**Macaca mulatta GNAI2 (Guanine nucleotide-binding protein G(i) subunit alpha-2) [H9FAQ5]**

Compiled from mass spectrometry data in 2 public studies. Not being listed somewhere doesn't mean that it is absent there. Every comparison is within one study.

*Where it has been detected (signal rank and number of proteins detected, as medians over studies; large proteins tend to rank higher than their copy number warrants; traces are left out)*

• superior temporal gyrus [no. 24 of 6000 (1 study)]
• hypothalamus [no. 36 of 6100 (1 study)]
• hippocampus [no. 36 of 5800 (1 study)]
• lung [no. 170 of 6200 (1 study)]
• spleen [no. 190 of 6400 (1 study)]
• fallopian tube [no. 280 of 6400 (1 study)]
• thymus [no. 300 of 6800 (1 study)]
• ovary [no. 280 of 4400 (1 study)]
• carotid artery [no. 300 of 4500 (1 study)]
• uterus [no. 310 of 4800 (1 study)]
• stomach [no. 370 of 6600 (1 study)]
• cecum [no. 370 of 6500 (1 study)]
• femoral vein [no. 310 of 3300 (1 study)]
• ileocecum [no. 420 of 5300 (1 study)]
• duodenum [no. 560 of 5900 (1 study)]
• entorhinal cortex [no. 270 of 1300 (1 study)]
• kidney [no. 610 of 5900 (1 study)]
• pancreas [no. 640 of 5300 (1 study)]
• facial skin [no. 520 of 3400 (1 study)]
• aortic arch [no. 720 of 4800 (1 study)]
• adrenal gland [no. 910 of 7100 (1 study)]
• femoral artery [no. 640 of 3500 (1 study)]
• dorsolateral prefrontal cortex [no. 360 of 1100 (1 study)]
• primary visual cortex [no. 410 of 1200 (1 study)]
• thyroid gland [no. 930 of 5000 (1 study)]
• liver [no. 1000 of 4900 (1 study)]
• skeletal muscle [no. 830 of 2000 (1 study)]
• skin of back [no. 1800 of 5300 (1 study)]